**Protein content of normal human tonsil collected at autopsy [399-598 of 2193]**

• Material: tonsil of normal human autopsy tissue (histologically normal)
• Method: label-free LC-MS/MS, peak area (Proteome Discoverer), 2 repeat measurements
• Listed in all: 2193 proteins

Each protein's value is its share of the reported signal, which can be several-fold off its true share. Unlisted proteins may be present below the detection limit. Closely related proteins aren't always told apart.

| gene | accession | protein | amount (%) |
| --- | --- | --- | --- |
| SRSF4 | Q08170 | Serine/arginine-rich splicing factor 4 | 0.022 |
| RPL4 | P36578 | Large ribosomal subunit protein uL4 | 0.022 |
| CNDP2 | Q96KP4 | Cytosolic non-specific dipeptidase | 0.022 |
| LMNB1 | P20700 | Lamin-B1 | 0.022 |
| UQCRC1 | P31930 | Cytochrome b-c1 complex subunit 1, mitochondrial | 0.022 |
| CTSB | P07858 | Cathepsin B | 0.022 |
| SEPTIN14 | Q6ZU15 | Septin-14 | 0.022 |
| LSM2 | Q9Y333 | U6 snRNA-associated Sm-like protein LSm2 | 0.022 |
| ANP32A | P39687 | Acidic leucine-rich nuclear phosphoprotein 32 family member A | 0.022 |
| DYNLL1 | P63167 | Dynein light chain 1, cytoplasmic | 0.022 |
| HSPA9 | P38646 | Stress-70 protein, mitochondrial | 0.021 |
| MYH10 | P35580 | Myosin-10 | 0.021 |
| TMT1A | Q9H8H3 | Thiol S-methyltransferase TMT1A | 0.021 |
| RPL7A | P62424 | Large ribosomal subunit protein eL8 | 0.021 |
| CDC42 | P60953 | Cell division control protein 42 homolog | 0.021 |
| IDH2 | P48735 | Isocitrate dehydrogenase [NADP], mitochondrial | 0.021 |
| ALDH3A1 | P30838 | Aldehyde dehydrogenase, dimeric NADP-preferring | 0.021 |
| XRCC5 | P13010 | X-ray repair cross-complementing protein 5 | 0.021 |
| AGT | P01019 | Angiotensinogen | 0.021 |
| RAB43 | Q86YS6 | Ras-related protein Rab-43 | 0.021 |
| RAB4B | P61018 | Ras-related protein Rab-4B | 0.021 |
| RAB30 | Q15771 | Ras-related protein Rab-30 | 0.021 |
| RAB12 | Q6IQ22 | Ras-related protein Rab-12 | 0.021 |
| RAB3B | P20337 | Ras-related protein Rab-3B | 0.021 |
| RAB4A | P20338 | Ras-related protein Rab-4A | 0.021 |
| RAB37 | Q96AX2 | Ras-related protein Rab-37 | 0.021 |
| PLEC | Q15149 | Plectin | 0.021 |
| CRYAB | P02511 | Alpha-crystallin B chain | 0.021 |
| RPL13 | P26373 | Large ribosomal subunit protein eL13 | 0.021 |
| UQCRFS1P1 | P0C7P4 | Putative cytochrome b-c1 complex subunit Rieske-like protein 1 | 0.021 |
| AMBP | P02760 | Protein AMBP | 0.02 |
| RPL19 | P84098 | Large ribosomal subunit protein eL19 | 0.02 |
| IGKV3-20 | P01619 | Immunoglobulin kappa variable 3-20 | 0.02 |
| ORM2 | P19652 | Alpha-1-acid glycoprotein 2 | 0.02 |
| ARL6IP5 | O75915 | PRA1 family protein 3 | 0.02 |
| CAPZB | P47756 | F-actin-capping protein subunit beta | 0.02 |
| TXN | P10599 | Thioredoxin | 0.02 |
| FSCN1 | Q16658 | Fascin | 0.02 |
| ECH1 | Q13011 | Delta(3,5)-Delta(2,4)-dienoyl-CoA isomerase, mitochondrial | 0.02 |
| KRT20 | P35900 | Keratin, type I cytoskeletal 20 | 0.02 |
| RPS12 | P25398 | Small ribosomal subunit protein eS12 | 0.02 |
| RAB11B | Q15907 | Ras-related protein Rab-11B | 0.02 |
| TNNT3 | P45378 | Troponin T, fast skeletal muscle | 0.02 |
| VDAC2 | P45880 | Non-selective voltage-gated ion channel VDAC2 | 0.02 |
| FBLN2 | P98095 | Fibulin-2 | 0.019 |
| SPTBN1 | Q01082 | Spectrin beta chain, non-erythrocytic 1 | 0.019 |
| HADHB | P55084 | Trifunctional enzyme subunit beta, mitochondrial | 0.019 |
| RPL6 | Q02878 | Large ribosomal subunit protein eL6 | 0.019 |
| PSMA7 | O14818 | Proteasome subunit alpha type-7 | 0.019 |
| SEPTIN6 | Q14141 | Septin-6 | 0.019 |
| ADH7 | P40394 | All-trans-retinol dehydrogenase [NAD(+)] ADH7 | 0.019 |
| CRABP2 | P29373 | Cellular retinoic acid-binding protein 2 | 0.019 |
| RHOG | P84095 | Rho-related GTP-binding protein RhoG | 0.019 |
| MYBPH | Q13203 | Myosin-binding protein H | 0.019 |
| PPP2CA | P67775 | Serine/threonine-protein phosphatase 2A catalytic subunit alpha isoform | 0.019 |
| MYL12A | P19105 | Myosin regulatory light chain 12A | 0.019 |
| RPL35 | P42766 | Large ribosomal subunit protein uL29 | 0.018 |
| RPS25 | P62851 | Small ribosomal subunit protein eS25 | 0.018 |
| FAM81A | Q8TBF8 | Protein FAM81A | 0.018 |
| PTPRC | P08575 | Receptor-type tyrosine-protein phosphatase C | 0.018 |
| RBMX | P38159 | RNA-binding motif protein, X chromosome | 0.018 |
| PSMA8 | Q8TAA3 | Proteasome subunit alpha-type 8 | 0.018 |
| NAGK | Q9UJ70 | N-acetyl-D-glucosamine kinase | 0.018 |
| ALDH9A1 | P49189 | 4-trimethylaminobutyraldehyde dehydrogenase | 0.018 |
| PLIN3 | O60664 | Perilipin-3 | 0.018 |
| PPP2CB | P62714 | Serine/threonine-protein phosphatase 2A catalytic subunit beta isoform | 0.018 |
| HP1BP3 | Q5SSJ5 | Heterochromatin protein 1-binding protein 3 | 0.018 |
| PSME2 | Q9UL46 | Proteasome activator complex subunit 2 | 0.018 |
| CCT8 | P50990 | T-complex protein 1 subunit theta | 0.018 |
| PTGES3 | Q15185 | Prostaglandin E synthase 3 | 0.018 |
| TTN | Q8WZ42 | Titin | 0.018 |
| KRT17 | Q04695 | Keratin, type I cytoskeletal 17 | 0.018 |
| MTPN | P58546 | Myotrophin | 0.018 |
| HRG | P04196 | Histidine-rich glycoprotein | 0.018 |
| LCN2 | P80188 | Neutrophil gelatinase-associated lipocalin | 0.017 |
| GNAI2 | P04899 | Guanine nucleotide-binding protein G(i) subunit alpha-2 | 0.017 |
| ATP5PF | P18859 | ATP synthase peripheral stalk subunit F6, mitochondrial | 0.017 |
| ATP1A1 | P05023 | Sodium/potassium-transporting ATPase subunit alpha-1 | 0.017 |
| ESD | P10768 | S-formylglutathione hydrolase | 0.017 |
| C4BPA | P04003 | C4b-binding protein alpha chain | 0.017 |
| ST13 | P50502 | Hsc70-interacting protein | 0.017 |
| GOT1 | P17174 | Aspartate aminotransferase, cytoplasmic | 0.017 |
| SELENBP1 | Q13228 | Methanethiol oxidase | 0.017 |
| PGM2 | Q96G03 | Phosphopentomutase | 0.017 |
| CSRP3 | P50461 | Cysteine and glycine-rich protein 3 | 0.017 |
| HNRNPM | P52272 | Heterogeneous nuclear ribonucleoprotein M | 0.017 |
| DEFA3 | P59666 | Neutrophil defensin 3 | 0.017 |
| SERPING1 | P05155 | Plasma protease C1 inhibitor | 0.017 |
| ATP2A3 | Q93084 | Sarcoplasmic/endoplasmic reticulum calcium ATPase 3 | 0.017 |
| UQCRFS1 | P47985 | Cytochrome b-c1 complex subunit Rieske, mitochondrial | 0.017 |
| HLA-C | P10321 | HLA class I histocompatibility antigen, C alpha chain | 0.017 |
| PLS1 | Q14651 | Plastin-1 | 0.017 |
| DYNLL2 | Q96FJ2 | Dynein light chain 2, cytoplasmic | 0.017 |
| CRMP1 | Q14194 | Dihydropyrimidinase-related protein 1 | 0.017 |
| CAPG | P40121 | Macrophage-capping protein | 0.017 |
| RPL24 | P83731 | Large ribosomal subunit protein eL24 | 0.017 |
| UBE2L3 | P68036 | Ubiquitin-conjugating enzyme E2 L3 | 0.017 |
| CYC1 | P08574 | Cytochrome c1, heme protein, mitochondrial | 0.017 |
| LTA4H | P09960 | Leukotriene A-4 hydrolase | 0.016 |
| LAP3 | P28838 | Cytosol aminopeptidase | 0.016 |
| IGHV3-7 | P01780 | Immunoglobulin heavy variable 3-7 | 0.016 |
| RAB14 | P61106 | Ras-related protein Rab-14 | 0.016 |
| UBE2N | P61088 | Ubiquitin-conjugating enzyme E2 N | 0.016 |
| SAMHD1 | Q9Y3Z3 | Deoxynucleoside triphosphate triphosphohydrolase SAMHD1 | 0.016 |
| NEDD8 | Q15843 | Ubiquitin-like protein NEDD8 | 0.016 |
| SQOR | Q9Y6N5 | Sulfide:quinone oxidoreductase, mitochondrial | 0.016 |
| S100A10 | P60903 | Protein S100-A10 | 0.016 |
| RPL10A | P62906 | Large ribosomal subunit protein uL1 | 0.016 |
| GLOD4 | Q9HC38 | Glyoxalase domain-containing protein 4 | 0.016 |
| CTSD | P07339 | Cathepsin D | 0.016 |
| SOD3 | P08294 | Extracellular superoxide dismutase [Cu-Zn] | 0.016 |
| TMPO | P42167 | Lamina-associated polypeptide 2, isoforms beta/gamma | 0.016 |
| CCT4 | P50991 | T-complex protein 1 subunit delta | 0.016 |
| HNRNPL | P14866 | Heterogeneous nuclear ribonucleoprotein L | 0.015 |
| RPS16 | P62249 | Small ribosomal subunit protein uS9 | 0.015 |
| MYDGF | Q969H8 | Myeloid-derived growth factor | 0.015 |
| SERPINF1 | P36955 | Pigment epithelium-derived factor | 0.015 |
| GDI1 | P31150 | Rab GDP dissociation inhibitor alpha | 0.015 |
| COX5B | P10606 | Cytochrome c oxidase subunit 5B, mitochondrial | 0.015 |
| ANXA4 | P09525 | Annexin A4 | 0.015 |
| CPA3 | P15088 | Mast cell carboxypeptidase A | 0.015 |
| RPL15 | P61313 | Large ribosomal subunit protein eL15 | 0.015 |
| DECR1 | Q16698 | 2,4-dienoyl-CoA reductase [(3E)-enoyl-CoA-producing], mitochondrial | 0.015 |
| ARPC2 | O15144 | Actin-related protein 2/3 complex subunit 2 | 0.015 |
| RAP1B | P61224 | Ras-related protein Rap-1b | 0.015 |
| TTR | P02766 | Transthyretin | 0.015 |
| BASP1 | P80723 | Brain acid soluble protein 1 | 0.015 |
| UQCRC2 | P22695 | Cytochrome b-c1 complex subunit 2, mitochondrial | 0.015 |
| PON1 | P27169 | Serum paraoxonase/arylesterase 1 | 0.015 |
| XPNPEP3 | Q9NQH7 | Xaa-Pro aminopeptidase 3 | 0.015 |
| PSMA5 | P28066 | Proteasome subunit alpha type-5 | 0.015 |
| ACADVL | P49748 | Very long-chain specific acyl-CoA dehydrogenase, mitochondrial | 0.015 |
| HNRNPU | Q00839 | Heterogeneous nuclear ribonucleoprotein U | 0.015 |
| RTN4 | Q9NQC3 | Reticulon-4 | 0.015 |
| EIF4A3 | P38919 | Eukaryotic initiation factor 4A-III | 0.015 |
| RPS20 | P60866 | Small ribosomal subunit protein uS10 | 0.015 |
| ATP1A3 | P13637 | Sodium/potassium-transporting ATPase subunit alpha-3 | 0.015 |
| RPL17 | P18621 | Large ribosomal subunit protein uL22 | 0.015 |
| GBP6 | Q6ZN66 | Guanylate-binding protein 6 | 0.014 |
| SH3BGRL | O75368 | Adapter SH3BGRL | 0.014 |
| RAP1A | P62834 | Ras-related protein Rap-1A | 0.014 |
| SERPINA3 | P01011 | Alpha-1-antichymotrypsin | 0.014 |
| RPN2 | P04844 | Dolichyl-diphosphooligosaccharide--protein glycosyltransferase subunit 2 | 0.014 |
| MYOM2 | P54296 | Myomesin-2 | 0.014 |
| PHB1 | P35232 | Prohibitin 1 | 0.014 |
| U2AF2 | P26368 | Splicing factor U2AF 65 kDa subunit | 0.014 |
| RBP4 | P02753 | Retinol-binding protein 4 | 0.014 |
| RPS4X | P62701 | Small ribosomal subunit protein eS4, X isoform | 0.014 |
| RPL8 | P62917 | Large ribosomal subunit protein uL2 | 0.014 |
| TPT1 | P13693 | Translationally-controlled tumor protein | 0.014 |
| PTMS | P20962 | Parathymosin | 0.014 |
| RHOB | P62745 | Rho-related GTP-binding protein RhoB | 0.014 |
| COL14A1 | Q05707 | Collagen alpha-1(XIV) chain | 0.014 |
| CAPN1 | P07384 | Calpain-1 catalytic subunit | 0.014 |
| GNAO1 | P09471 | Guanine nucleotide-binding protein G(o) subunit alpha | 0.014 |
| CROCC | Q5TZA2 | Rootletin | 0.014 |
| RPS14 | P62263 | Small ribosomal subunit protein uS11 | 0.014 |
| HADH | Q16836 | Hydroxyacyl-coenzyme A dehydrogenase, mitochondrial | 0.014 |
| UBE2L5 | A0A1B0GUS4 | Ubiquitin-conjugating enzyme E2 L5 | 0.014 |
| RPL7 | P18124 | Large ribosomal subunit protein uL30 | 0.014 |
| JCHAIN | P01591 | Immunoglobulin J chain | 0.014 |
| FUBP1 | Q96AE4 | Far upstream element-binding protein 1 | 0.014 |
| PPP1CB | P62140 | Serine/threonine-protein phosphatase PP1-beta catalytic subunit | 0.014 |
| ILF2 | Q12905 | Interleukin enhancer-binding factor 2 | 0.014 |
| AHCY | P23526 | Adenosylhomocysteinase | 0.014 |
| GSTO1 | P78417 | Glutathione S-transferase omega-1 | 0.013 |
| GNAI1 | P63096 | Guanine nucleotide-binding protein G(i) subunit alpha-1 | 0.013 |
| CAND1 | Q86VP6 | Cullin-associated NEDD8-dissociated protein 1 | 0.013 |
| SERPIND1 | P05546 | Heparin cofactor 2 | 0.013 |
| TNNC1 | P63316 | Troponin C, slow skeletal and cardiac muscles | 0.013 |
| LANCL1 | O43813 | Glutathione S-transferase LANCL1 | 0.013 |
| MATR3 | P43243 | Matrin-3 | 0.013 |
| FUS | P35637 | RNA-binding protein FUS | 0.013 |
| PFKL | P17858 | ATP-dependent 6-phosphofructokinase, liver type | 0.013 |
| PPP1CA | P62136 | Serine/threonine-protein phosphatase PP1-alpha catalytic subunit | 0.013 |
| PPP1CC | P36873 | Serine/threonine-protein phosphatase PP1-gamma catalytic subunit | 0.013 |
| RHOC | P08134 | Rho-related GTP-binding protein RhoC | 0.013 |
| RHOA | P61586 | Transforming protein RhoA | 0.013 |
| CANX | P27824 | Calnexin | 0.013 |
| VCL | P18206 | Vinculin | 0.013 |
| APOC2 | P02655 | Apolipoprotein C-II | 0.013 |
| DDX17 | Q92841 | Probable ATP-dependent RNA helicase DDX17 | 0.013 |
| ALDH3B1 | P43353 | Aldehyde dehydrogenase family 3 member B1 | 0.013 |
| PARP1 | P09874 | Poly [ADP-ribose] polymerase 1 | 0.013 |
| SERPINB5 | P36952 | Serpin B5 | 0.013 |
| RPS18 | P62269 | Small ribosomal subunit protein uS13 | 0.013 |
| SLC25A3 | Q00325 | Solute carrier family 25 member 3 | 0.013 |
| HINT1 | P49773 | Adenosine 5'-monophosphoramidase HINT1 | 0.013 |
| DPYS | Q14117 | Dihydropyrimidinase | 0.013 |
| ATP5MF | P56134 | ATP synthase F(0) complex subunit f, mitochondrial | 0.013 |
| PSMA4 | P25789 | Proteasome subunit alpha type-4 | 0.013 |
| TGM3 | Q08188 | Protein-glutamine gamma-glutamyltransferase E | 0.013 |
| MTAP | Q13126 | S-methyl-5'-thioadenosine phosphorylase | 0.013 |
| SRSF6 | Q13247 | Serine/arginine-rich splicing factor 6 | 0.013 |
| HEBP2 | Q9Y5Z4 | Heme-binding protein 2 | 0.013 |
| SRSF3 | P84103 | Serine/arginine-rich splicing factor 3 | 0.012 |
| ITGB2 | P05107 | Integrin beta-2 | 0.012 |
| PRKCSH | P14314 | Glucosidase 2 subunit beta | 0.012 |
| A2ML1 | A8K2U0 | Alpha-2-macroglobulin-like protein 1 | 0.012 |
| RAB3C | Q96E17 | Ras-related protein Rab-3C | 0.012 |